**OPR3 12-oxophytodienoate reductase 3 in Arabidopsis thaliana**

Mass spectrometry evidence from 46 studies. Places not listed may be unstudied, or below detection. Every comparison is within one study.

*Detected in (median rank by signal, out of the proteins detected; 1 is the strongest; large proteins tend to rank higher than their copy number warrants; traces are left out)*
• leaf epidermis: rank 500 of 3700 (1 study)
• leaf epidermis (Arabidopsis thaliana with Fusarium graminearum): rank 510 of 3600 (1 study)
• leaf: rank 910 of 2800 (11 studies, middle half 740 to 1500)
• rosette: rank 1400 of 3800 (3 studies, 1200 to 2500)
• shoot: rank 1500 of 4100 (4 studies, 950 to 2400)
• whole plant: rank 1700 of 4600 (5 studies, 1100 to 3000)
• seedling: rank 1800 of 4700 (11 studies, middle half 1500 to 2500)
• root: rank 2000 of 5700 (6 studies, 1000 to 5200)
• cell suspension culture: rank 2500 of 4800 (1 study)
• seed: rank 2600 of 4600 (2 studies, 860 to 4400)

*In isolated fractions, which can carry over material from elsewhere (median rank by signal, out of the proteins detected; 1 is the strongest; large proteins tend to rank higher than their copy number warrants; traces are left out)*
• leaf apoplast, apoplastic fluid (Arabidopsis thaliana with Albugo candida): rank 390 of 2000 (1 study)
• leaf apoplast, apoplastic fluid (Arabidopsis thaliana with Albugo laibachii): rank 430 of 2000 (1 study)
• leaf apoplast, apoplastic fluid: rank 520 of 1800 (1 study)
• hypocotyl, cytosol: rank 720 of 2900 (1 study)
• cell suspension culture, soluble fraction: rank 1300 of 6000 (1 study)

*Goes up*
• leaves of 28-day-old Arabidopsis thaliana plants; pNHP2 line vs wild type: 1.7× (n=3)
• leaves of 5-week-old Arabidopsis thaliana Col-0 plants; 8 h high light vs normal light: 2.6× (n=4)
• seedlings of Arabidopsis thaliana Col-0; 150 mM NaCl for 2 days vs untreated, in Col-0: 1.7× (n=3)
• 12-day-old Arabidopsis thaliana seedlings; snap33-1 mutant vs wild type: 2.3× (n=3)
• 6-day-old Arabidopsis thaliana Col-0 seedlings; lincomycin vs untreated, in Col-0: 1.9× (n=3)
• 6-day-old Arabidopsis thaliana gun1-102 mutant seedlings; lincomycin vs untreated, in gun1-102 mutant: 1.8× (n=3)
• Arabidopsis thaliana cell suspension cultures; light-grown vs dark-grown: 2.3× (n=4)
• Arabidopsis thaliana Col-0 plants; carbon starvation vs control with carbon: 1.5× (n=4)
• Arabidopsis thaliana Col-0 plants; nitrogen starvation vs control with nitrogen: 2.4× (n=4)
• Arabidopsis thaliana plants; carbon starvation vs control with carbon, in atg5 knockout: 1.6× (n=4)
• Arabidopsis thaliana plants; nitrogen starvation vs control with nitrogen, in atg5 knockout: 2.7× (n=4); this study has 3 more such comparisons

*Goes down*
• whole seedlings of Arabidopsis thaliana Col-0 grown 3 days in the dark; 96 h white light vs 0 h (etiolated): 1.7× (n=3)

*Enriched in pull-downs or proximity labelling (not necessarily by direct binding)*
• mRACE affinity purifications from Arabidopsis thaliana root cultures; mRACE pull-down of MTF-labelled mitochondria vs wild-type negative control, root cultures: 3.8× (n=3)
• mRACE affinity purifications from seedlings of Arabidopsis thaliana; mRACE pull-down of MTF-labelled mitochondria vs wild-type negative control, seedlings: 4.9× (n=4)